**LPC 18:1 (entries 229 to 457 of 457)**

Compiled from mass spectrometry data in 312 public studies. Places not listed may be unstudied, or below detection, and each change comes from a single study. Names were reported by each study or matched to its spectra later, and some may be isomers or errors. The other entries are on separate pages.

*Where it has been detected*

  foreskin fibroblasts (Homo sapiens with human cytomegalovirus) — 1 study
  temporal cortex (Brodmann area 38) (Homo sapiens) — 1 study
  RCC4 cells (Homo sapiens) — 1 study
  dorsolateral prefrontal cortex (Homo sapiens) — 1 study
  HT-1080 cells (Homo sapiens) — 1 study
  adipocyte spheroids (Homo sapiens) — 1 study
  glioblastoma stem cells (Homo sapiens) — 1 study
  microglia (Homo sapiens) — 1 study
  white adipose tissue (Homo sapiens) — 1 study
  leaf (Lactuca sativa) — 1 study
  liver (Macaca fascicularis) — 1 study
  hepatic portal vein serum (Macaca fascicularis) — 1 study
  blood plasma (Mesocricetus auratus) — 1 study
  brain (Mesocricetus auratus) — 1 study
  juvenile whole animal (Metacarcinus magister) — 1 study
  whole animal (Metacarcinus magister) — 1 study
  C2C12 cells (Mus musculus) — 1 study
  adrenal gland (Mus musculus) — 1 study
  brown adipose tissue (Mus musculus) — 1 study
  eye (Mus musculus) — 1 study
  small intestine (Mus musculus) — 1 study
  testis (Mus musculus) — 1 study
  white adipose tissue (Mus musculus) — 1 study
  embryonic fibroblasts (Mus musculus) — 1 study
  bone marrow (Mus musculus) — 1 study
  proximal small intestine (Mus musculus) — 1 study
  distal small intestine (Mus musculus) — 1 study
  hindbrain (Mus musculus) — 1 study
  gastric corpus (Mus musculus) — 1 study
  gastric antrum (Mus musculus) — 1 study
  dorsal root ganglion (Mus musculus) — 1 study
  cecal contents (Mus musculus with Clostridioides difficile) — 1 study
  epididymal adipose tissue (Mus musculus) — 1 study
  cecum (Mus musculus with Bacteroides thetaiotaomicron) — 1 study
  blood (Mus musculus) — 1 study
  blood plasma (Mus musculus with Plasmodium chabaudi) — 1 study
  entorhinal cortex (Mus musculus) — 1 study
  primary visual cortex (Mus musculus) — 1 study
  cortical neurons (Mus musculus) — 1 study
  cecum (Mus musculus with Escherichia coli) — 1 study
  spleen B cells (Mus musculus) — 1 study
  isocortex (Mus musculus) — 1 study
  cecal contents (Mus musculus with Eggerthella lenta) — 1 study
  large intestine contents (Mus musculus) — 1 study
  large intestine contents (Mus musculus with Eggerthella lenta) — 1 study
  small intestine contents (Mus musculus with Eggerthella lenta) — 1 study
  blood serum (Mus musculus with Toxoplasma gondii) — 1 study
  cultured kidney cells (Mus musculus) — 1 study
  colon contents (Mus musculus) — 1 study
  lung (Mus musculus with Mycobacterium tuberculosis) — 1 study
  adipose tissue (Mus musculus) — 1 study
  colon mucosa (Mus musculus) — 1 study
  inguinal adipose tissue (Mus musculus) — 1 study
  perigonadal adipose tissue (Mus musculus) — 1 study
  KPC cells (Mus musculus) — 1 study
  stomach contents (Mus musculus) — 1 study
  proximal small intestine contents (Mus musculus) — 1 study
  mid small intestine contents (Mus musculus) — 1 study
  distal small intestine contents (Mus musculus) — 1 study
  colon (Mus musculus) — 1 study
  bone marrow myeloid cells (Mus musculus) — 1 study
  heart ventricle (Mus musculus) — 1 study
  liver tumor (Mus musculus) — 1 study
  bronchoalveolar lavage fluid (Mus musculus) — 1 study
  retinal pigment epithelium (Mus musculus) — 1 study
  mPDAC1 cells (Mus musculus) — 1 study
  pancreatic cancer cells (Mus musculus) — 1 study
  gastrocnemius muscle (Mus musculus) — 1 study
  CD4+ T cells (Mus musculus) — 1 study
  portal vein plasma (Mus musculus) — 1 study
  microglia (Mus musculus) — 1 study
  cortex (Mus musculus) — 1 study
  cultured cells (Mycoplasma mycoides) — 1 study
  white adipose tissue (Myotis lucifugus) — 1 study
  leaf (Ocimum basilicum) — 1 study
  blood serum (Oncorhynchus mykiss) — 1 study
  flag leaf (Oryza sativa) — 1 study
  leaf (Oryza sativa) — 1 study
  gill (Palaemon serratus) — 1 study
  gonad (Palaemon serratus) — 1 study
  nervous gland (Palaemon serratus) — 1 study
  fruit (Phoenix dactylifera) — 1 study
  brain (Rattus norvegicus) — 1 study
  supraspinatus muscle (Rattus norvegicus) — 1 study
  distal colon (Rattus norvegicus) — 1 study
  hippocampus (Rattus norvegicus) — 1 study
  cortex (Rattus norvegicus) — 1 study
  hypothalamus (Rattus norvegicus) — 1 study
  gastrocnemius muscle (Rattus norvegicus) — 1 study
  skeletal muscle (vastus lateralis) (Rattus norvegicus) — 1 study
  heart (Rattus norvegicus) — 1 study
  kidney (Rattus norvegicus) — 1 study
  adrenal gland (Rattus norvegicus) — 1 study
  colon (Rattus norvegicus) — 1 study
  spleen (Rattus norvegicus) — 1 study
  ovary (Rattus norvegicus) — 1 study
  lung (Rattus norvegicus) — 1 study
  small intestine (Rattus norvegicus) — 1 study
  brown adipose tissue (Rattus norvegicus) — 1 study
  white adipose tissue (Rattus norvegicus) — 1 study
  vena cava (Rattus norvegicus) — 1 study
  adult female worms (Schistosoma mansoni) — 1 study
  fruit (Solanum lycopersicum) — 1 study
  aerial parts (Solanum melongena) — 1 study
  optic chiasm (Xenopus laevis) — 1 study
  optic tectum (Xenopus laevis) — 1 study
  dental plaque (microbial community with Homo sapiens) — 1 study
  small intestine lumen (microbial community with Homo sapiens) — 1 study
  stool (microbial community with Homo sapiens) — 1 study

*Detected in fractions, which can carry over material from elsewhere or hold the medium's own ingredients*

  frontal cortex, extracellular vesicles (Homo sapiens) — 2 studies
  culture medium (Mus musculus) — 2 studies
  egg, polar extract (Apis mellifera) — 1 study
  egg, lipid extract (Apis mellifera) — 1 study
  corpus luteum, lipid droplets (Bos taurus) — 1 study
  endometrial mesenchymal stem cells, culture medium (Homo sapiens) — 1 study
  blood plasma, HDL (Homo sapiens) — 1 study
  HT-29 cells, culture medium (Homo sapiens) — 1 study
  Caco-2 cells, culture medium (Homo sapiens) — 1 study
  skeletal muscle, mitochondria (Homo sapiens) — 1 study
  platelets, platelet releasate (Homo sapiens) — 1 study
  culture medium (Homo sapiens) — 1 study
  gastric corpus, isolated glands (Mus musculus) — 1 study
  endothelial cells, extracellular vesicles (Mus musculus) — 1 study
  heart, mitochondria (Mus musculus) — 1 study
  skeletal muscle, mitochondria (Mus musculus) — 1 study
  blood plasma, lipoprotein fractions (Mus musculus) — 1 study
  kidney cortex, mitochondria (Rattus norvegicus) — 1 study

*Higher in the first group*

  adipose tissue of wild-caught male Mozambique tilapia from Loskop Dam | pansteatitis vs healthy, in males | 4.3-fold (n=9)
  tricuspid aortic valve tissue from female patients with fibro-calcific aortic valve disease | fibrotic vs mildly diseased section | 5.3-fold (n=6)
  tricuspid aortic valve tissue from female patients with fibro-calcific aortic valve disease | calcific vs mildly diseased section | 6.8-fold (n=6)
  tricuspid aortic valve tissue from male patients with fibro-calcific aortic valve disease | calcific vs mildly diseased section | 3.2-fold (n=8)
  bicuspid aortic valve tissue from male patients with fibro-calcific aortic valve disease | calcific vs mildly diseased section | 3.1-fold (n=4)
  blood plasma of male C57BL/6 mice | diet reversal to 10% fat vs continued high-fat diet, at 24 weeks | 1.5-fold (n=8)
  blood plasma of male C57BL/6 mice | diet reversal to 10% fat vs continued high-fat diet, both with streptozotocin, at 24 weeks | 1.9-fold (n=9)
  EDTA blood plasma of 10-month-old male db/db mice vs EDTA blood plasma of 10-month-old male db/m mice | db/db diabetic vs db/m control, both at night (ZT17) | 2-fold (n=3)
  blood plasma of healthy adult volunteers | vegan diet vs omnivore diet, day 5 | 1.7-fold (n=9)
  EDTA plasma of adults with moderate to severe ARDS | Day 2 vs Day 0 after enrollment | 1.7-fold (n=130)
  serum of adult people | sepsis-induced direct (pulmonary) ARDS vs indirect (extrapulmonary) ARDS | 1.6-fold (n=30)
  serum of Plp1-iCKO-Myrf mice | Sob-AM2 chow vs control chow in Cre-positive mice, 18 weeks after tamoxifen | 2.3-fold (n=8)
  serum of female C57BL/6J mice bearing subcutaneous tumors | low-fiber purified diet vs chow, both with anti-PD-1 | 1.6-fold (n=8)
  bone marrow-derived macrophages from male C57BL/6J mice | TLR4 ligand (48 h) vs untreated | 1.5-fold (n=4)
  bone marrow-derived macrophages from C57BL/6J mice | TLR3 ligand (48 h) vs untreated, TRIF knockout | 1.6-fold (n=4)
  bone marrow-derived macrophages from mice | hippuric acid pre-treatment vs none, both stimulated with LPS plus IFNγ | 1.8-fold (n=4)
  human iPSC-derived brain organoids | PTEN, TP53, CDKN2A and CDKN2B knockout vs wild type, both 1 month old | 1.9-fold (n=5)
  bronchoalveolar lavage fluid of adult male C57BL/6 mice | bleomycin (1 week) vs saline | 2.6-fold (n=6)
  cecal content of cefoperazone-treated adult C57BL/6 mice | 30 h after C. difficile challenge vs before challenge | 2-fold (n=7)
  colon of female mice | high-fat diet vs low-fat diet, in wild type | 2.9-fold (n=8)
  cultured bloodstream-form Trypanosoma brucei brucei strain 427 cells | MMV688279 (0.5 µM, 5 h) vs DMSO | 1.7-fold (n=4)
  cultured bloodstream-form Trypanosoma brucei brucei strain 427 cells | MMV688776 (0.5 µM, 5 h) vs DMSO | 4.1-fold (n=3)
  cultured bloodstream-form Trypanosoma brucei brucei strain 427 cells | MMV688796 (0.5 µM, 5 h) vs DMSO | 6.6-fold (n=3)
  cultured bloodstream-form Trypanosoma brucei brucei strain 427 cells | MMV688797 (0.5 µM, 5 h) vs DMSO | 3.1-fold (n=4); this study has 3 more such comparisons
  distal colon of rats | tumor vs no tumor, without fish oil | 3.6-fold (n=3)
  dorsal root ganglia of male C57BL/6 mice | diet reversal to 10% fat vs continued high-fat diet, at 24 weeks | 1.6-fold (n=10)
  ear skin of mice at 8 weeks of age | Spade vs wild type at 8 weeks | 1.6-fold (n=4)
  ear skin of mice at 10 weeks of age | Spade vs wild type at 10 weeks | 1.7-fold (n=3)
  stool of healthy adult volunteers | exclusive enteral nutrition diet vs omnivore diet | 2.2-fold (n=10)
  stool of healthy adult volunteers | vegan diet vs omnivore diet | 2.2-fold (n=8)
  feces of female C57BL/6J mice bearing subcutaneous tumors | grain-based chow vs low-fiber purified diet, both with anti-PD-1 | 6.2-fold (n=6)
  feces of female C57BL/6J mice bearing subcutaneous tumors | high-cellulose purified diet vs low-fiber purified diet, both with anti-PD-1 | 2.9-fold (n=6)
  gonads of adult male Palaemon serratus prawns vs gonads of adult female Palaemon serratus prawns | male vs female gonads | 17-fold (n=10)
  hearts of mice | R92W-TnT mutant vs control | 1.6-fold (n=8)
  left ventricle heart tissue of mice | infarct region 3 h after ischemia/reperfusion vs sham control | 3-fold (n=6)
  left ventricle heart tissue of mice | infarct region 24 h after ischemia/reperfusion vs sham control | 2.1-fold (n=6)
  liver of 8-10 week old male C57BL/6J mice | Fads2 knockout vs wild type | 1.6-fold (n=3)
  liver of male C57BL/6J mice | aged (112 weeks) vs young (8 weeks) | 1.6-fold (n=5)
  liver of male humanized PPARa mice | PFOA vs vehicle | 2.1-fold (n=5)
  liver of adult male mice | chronic 10% CCl4 vs olive oil control | 1.8-fold (n=6)
  lungs of 10-week-old female db/db mice vs lungs of 10-week-old female WT C57BL/6J mice | db/db vs WT, both exposed to room air | 1.5-fold (n=8)
  lung of young adult male F344 rats | 8 weeks of endurance training vs sedentary control | 1.5-fold (n=5)
  lungs of C57BL/6 mice | influenza infection (1 day) vs uninfected, in wild-type mice | 1.5-fold (n=5)
  mother bulbs of field-grown Corydalis yanhusuo | maturity period vs expansion period | 2-fold (n=3)
  human A+ erythrocyte cultures (pellets) | Babesia divergens infection vs uninfected | 4.7-fold (n=4)
  human urine | focal segmental glomerulosclerosis vs healthy | 3-fold (n=9)
  human urine | minimal change disease vs healthy | 2.3-fold (n=10)
  urine of adult human donors | diabetic kidney disease vs healthy control | 1.9-fold (n=15)
  white adipose tissue of adult male F344 rats | 8 weeks of endurance training vs sedentary control | 2.8-fold (n=5)

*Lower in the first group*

  plasma of 36-week-old non-obese diabetic (NOD) mice | diabetic (type 1 diabetes) vs non-diabetic | 1.9-fold (n=30)
  blood plasma of adult humans | metabolic syndrome (visit 1) vs control | 1.6-fold (n=10)
  blood plasma of mice | db/db diabetic vs db/m control | 1.6-fold (n=5)
  blood plasma of male C57BL/6 mice | high-fat diet vs control diet, at 16 weeks | 2.1-fold (n=10)
  blood plasma of male C57BL/6 mice | high-fat diet vs control diet, at 24 weeks | 1.6-fold (n=8)
  blood plasma of female golden Syrian hamsters | SARS-CoV-2 infection vs mock, day 4 | 2.1-fold (n=5)
  maternal blood plasma from pregnant women | delivery vs first trimester | 2-fold (n=56)
  plasma of pregnant women | delivery vs first trimester | 2-fold (n=44)
  blood plasma of adult intensive care unit patients | septic shock with gram-negative bloodstream infection vs ICU controls | 2.6-fold (n=21)
  blood plasma of B16F10 melanoma-bearing C57BL/6 mice | SCD inhibitor CAY10566 vs vehicle, both on low oleic acid diet | 2.3-fold (n=6)
  blood plasma of rats fed a high-fat diet vs blood plasma of rats fed a low-fat control diet | high-fat diet vs low-fat control diet, before meal | 1.7-fold (n=10)
  blood plasma of rats fed a high-fat diet vs blood plasma of rats fed a low-fat control diet | high-fat diet vs low-fat control diet, after meal | 1.7-fold (n=10)
  human blood plasma | pancreatic cancer vs healthy | 1.5-fold (n=104)
  serum from older men | diabetes vs non-diabetic controls | 1.7-fold (n=5)
  serum of adult people | sepsis-induced indirect (extrapulmonary) ARDS vs healthy controls | 3-fold (n=30)
  serum of adult people | sepsis-induced direct (pulmonary) ARDS vs healthy controls | 1.9-fold (n=30)
  serum of adult mice | TgLC vs TgL mice after tamoxifen, both fasted | 2.2-fold (n=4)
  serum of 250-day-old female mice | high fat diet vs control diet, in Chchd10 S55L mutant mice | 2.3-fold (n=6)
  anterior midshaft tibial cortical bone of human female body donors | skeletonised bone after 219-872 days outdoors vs fresh bone before placement | 48-fold (n=4)
  bone marrow-derived macrophages from male C57BL/6J mice | acetylated LDL preload vs untreated | 1.9-fold (n=4)
  bone marrow-derived macrophages from male C57BL/6J mice | TLR4 ligand (48 h) vs no ligand, both preloaded with acetylated LDL | 2-fold (n=4)
  bone marrow-derived macrophages differentiated in culture from C57BL/6J mice | TLR3 ligand (24 h) vs untreated | 1.5-fold (n=4)
  bone marrow-derived macrophages differentiated in culture from C57BL/6J mice | TLR4 ligand (24 h) vs untreated | 1.9-fold (n=4)
  bone marrow-derived macrophages differentiated in culture from C57BL/6J mice | TLR3 ligand (48 h) vs untreated | 1.5-fold (n=4)
  bone marrow-derived macrophages from C57BL/6J mice, wild-type | TLR3 ligand vs untreated | 2-fold (n=4)
  bone marrow-derived macrophages from C57BL/6J mice, wild-type | TLR4 ligand plus interferon-gamma vs untreated | 1.7-fold (n=4)
  bone marrow-derived macrophages from C57BL/6J mice, IFNAR knockout | TLR3 ligand vs untreated, in IFNAR knockout cells | 1.5-fold (n=4)
  bone marrow-derived macrophages from C57BL/6J mice, IFNAR knockout | TLR4 ligand plus interferon-gamma vs untreated, in IFNAR knockout cells | 1.7-fold (n=4)
  bone marrow-derived macrophages from mice | LPS plus IFNγ vs untreated | 6.2-fold (n=4)
  in vitro differentiated CD4+ T cells from wild-type C57BL/6 mice | Th17 conditions vs no added cytokines, wild type | 1.6-fold (n=3)
  cecal contents of 129S1/SvImJ mice | high-fat diet (placebo water) vs chow diet | 4.4-fold (n=4)
  cecal contents of 129S6/SvEvTac mice | high-fat diet (placebo water) vs chow diet | 11-fold (n=4)
  cecal content of cefoperazone-treated adult C57BL/6 mice | 12 h after C. difficile challenge vs before challenge | 2-fold (n=7)
  caecal contents of adult male conventional C57BL/6J mice | restraint stress (collected 45 min later) vs naive | 2.3-fold (n=7)
  caecal contents of adult male colonized germ-free C57BL/6J mice | restraint stress (collected 45 min later) vs naive | 1.9-fold (n=7)
  cecal contents of male 129S6 mice fed a high-fat diet vs cecal contents of male C57BL/6J mice fed a high-fat diet | 129S6 vs C57BL/6J | 3.3-fold (n=6)
  culture medium (glucose-free DMEM with 10 mM fructose and 10% dialyzed FBS) conditioned by primary hepatocytes from C57BL/6 mice vs fresh culture medium (glucose-free DMEM with 10 mM fructose and 10% dialyzed FBS) with no cells | hepatocyte-conditioned medium vs fresh medium | 1.6-fold (n=3)
  culture medium (glucose-free DMEM with 10 mM fructose and 10% dialyzed FBS) conditioned by CaSki cells vs culture medium (glucose-free DMEM with 10 mM fructose and 10% dialyzed FBS) conditioned by primary hepatocytes from C57BL/6 mice | CaSki-conditioned medium vs hepatocyte-conditioned medium | 10-fold (n=4)
  dorsal root ganglia of male C57BL/6 mice | high-fat diet vs control diet, at 16 weeks | 1.6-fold (n=10)
  feces of infants and young children | age 24 months vs birth | 3.8-fold (n=40)
  feces of adult male C57BL/6 mice | specific pathogen free microbiota vs germ-free | 7.9-fold (n=6)
  fruit of apricot cultivar Chuanzhihong stored at 25 °C | 8 days vs 0 days of storage, water control | 4.2-fold (n=3)
  human HCT 116 colon carcinoma cells | outer layer of 3D spheroid vs 2D monolayer | 1.7-fold (n=4)
  hearts of adult male C57BL/6J mice | cardiomyocyte-specific Pla2g6 knockout vs wild type, both after transverse aortic constriction | 2-fold (n=5)
  whole 7-day-old zebrafish larvae | ndufs2-/- vs wild type | 6.1-fold (n=3)
  WM47 human melanoma xenograft tumors in mice | long-chain triglyceride ketogenic diet vs control diet | 1.7-fold (n=7)
  retinal pigment epithelium of adult Pnpla6 flox/flox CreER mice | Pnpla6 knockout vs control | 1.5-fold (n=4)
  spinal cord of Plp1-iCKO-Myrf mice | Cre-positive (Myrf loss) vs Cre-negative, 12 weeks after tamoxifen | 1.6-fold (n=5)
  subcutaneous white adipose tissue pools from humans | obese vs lean, subcutaneous depot | 2.9-fold (n=3)

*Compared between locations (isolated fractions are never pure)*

  Mus musculus | bone marrow-derived macrophages vs resident peritoneal macrophages | 2.9-fold lower (n=6)
  Canis lupus familiaris | colon vs ileum | 3.1-fold lower (n=6)
  Mus musculus | gastric corpus vs gastric antrum | 27-fold higher (n=6)